Title: Mus musculus Bdp1 (Transcription factor TFIIIB component B'' homolog) [Q571C7]

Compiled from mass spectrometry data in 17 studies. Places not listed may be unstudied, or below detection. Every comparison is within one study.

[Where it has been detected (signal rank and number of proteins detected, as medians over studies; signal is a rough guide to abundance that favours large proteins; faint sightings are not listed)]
- cortical GFP-negative cells  no. 1300 of 3900 (2 studies, 1100 to 1500)
- Th2 cells  no. 3600 of 7200 (1 study)
- bone marrow-derived macrophages  no. 5200 of 7800 (1 study)

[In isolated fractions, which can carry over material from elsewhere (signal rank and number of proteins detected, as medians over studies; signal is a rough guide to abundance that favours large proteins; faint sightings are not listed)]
- hippocampus, synaptic membranes  no. 850 of 2900 (1 study)

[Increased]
- activated vs naive — primary B cells from mouse lymph nodes — 1.6× (n=3)
- DSS colitis day 80 vs healthy — decellularized extracellular matrix of colon from mice — 5.9× (n=5)
- wild-type Citrobacter rodentium infection vs uninfected — intestinal epithelial cells isolated from the colon of mice — 1.7× (n=2)

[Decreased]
- TLR9 ligand added vs none, in Rock1 knockout B cells stimulated with anti-IgM and anti-CD40 — splenic CD23+ B cells from mice, purified and stimulated in vitro — 1.3× (n=4)
- day 3 vs day 0 of reprogramming, CYLD-deficient — mouse embryonic fibroblasts and early iPSC colonies during reprogramming with Yamanaka factors — 1.5× (n=3)
- Elp3 knockout vs control, both with 50 nM rapamycin — mouse EPP2 pancreatic cancer cells with doxycycline-induced Cas9 — 1.6× (n=5)
- IL-4 and IL-33 vs untreated — cultured primary mouse mast cells — 1.7× (n=4)
- IgE, IL-4 and IL-33 vs untreated — cultured primary mouse mast cells — 1.8× (n=4)

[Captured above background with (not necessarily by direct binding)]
- BIN1 isoform 1-TurboID vs cytosolic TurboID proximity labeling — streptavidin pull-downs of TurboID-biotinylated proteins from mouse N2a neuroblastoma cells stably expressing TurboID, labelled with 50 µM biotin for 30 min — 2.2× (n=3)
- Biotin-pd7SK pull-down vs scrambled Biotin-scr control — streptavidin pull-downs with biotinylated RNA oligonucleotides from lysate of mouse NSC-34 cells — quantified only in 7SK pull-down (n=3)

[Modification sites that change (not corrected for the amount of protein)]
- S1870 phosphorylation (Q571C7): insulin (100 nM, 10 min) vs no insulin, in control cells — mouse 3T3-L1 adipocytes differentiated in culture — 2.2× higher (n=6)
- S1870 phosphorylation (Q571C7): dexamethasone vs untreated, both insulin-stimulated — mouse 3T3-L1 adipocytes differentiated in culture — 1.6× higher (n=4)
- S1870 phosphorylation (Q571C7): HBSS starvation (1 h) vs fed DMEM, in ULK1-re-expressing cells — ULK1/ULK2 double knockout mouse embryonic fibroblasts — 1.7× lower (n=5)
- S1870 phosphorylation (Q571C7): 4OHT induction of cRAF-ErT2 (2 h) vs non-induced, both with DMSO — Erk1-knockout, Erk2-null mouse embryonic stem cells expressing analogue-sensitive Erk2 Q103A and inducible cRAF-ErT2 — 1.8× higher (n=3)